ADF1 (Actin-depolymerizing factor 1) in Arabidopsis thaliana

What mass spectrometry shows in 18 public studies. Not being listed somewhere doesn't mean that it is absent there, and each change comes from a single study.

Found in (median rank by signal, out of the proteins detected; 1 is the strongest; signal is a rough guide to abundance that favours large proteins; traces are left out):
seedling  rank 2000 of 5400 (3 studies, 980 to 2500)
cell suspension culture  rank 2000 of 4800 (1 study)
whole plant  rank 2200 of 4900 (3 studies, 1800 to 6900)
rosette  rank 2200 of 3600 (2 studies, 790 to 3500)
shoot  rank 2700 of 5200 (4 studies, 1800 to 3000)
root  rank 3100 of 5700 (4 studies, 2500 to 4200)
cultured cells  rank 3300 of 5100 (2 studies, 2100 to 4500)

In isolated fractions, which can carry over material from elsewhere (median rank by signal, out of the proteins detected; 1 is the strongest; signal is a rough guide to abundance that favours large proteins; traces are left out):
cell suspension culture, soluble fraction  rank 440 of 6000 (1 study)

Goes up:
seeds of Arabidopsis thaliana Col-0 | 48 h vs 26 h after imbibition | 2.6x (n=3)

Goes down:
seeds of Arabidopsis thaliana Col-0 | 72 h vs 48 h after imbibition | 2.7x (n=3)
seeds of Arabidopsis thaliana accession Cvi-0 | imbibed (48 h) vs after-ripened seeds, monosomal fraction | quantified only in Cvi AR mono (n=3)
Arabidopsis thaliana Col-0 plants | carbon starvation vs control with carbon | 1.7x (n=4)
Arabidopsis thaliana plants | carbon starvation vs control with carbon, in atg5 knockout | 1.7x (n=4)
Arabidopsis thaliana plants | nitrogen starvation vs control with nitrogen, in atg5 knockout | 1.5x (n=4)
Arabidopsis thaliana plants | carbon starvation vs control with carbon, in atg7 knockout | 1.8x (n=4)
Arabidopsis thaliana plants | carbon starvation vs control with carbon, in atg8 nine-gene mutant | 2.1x (n=4)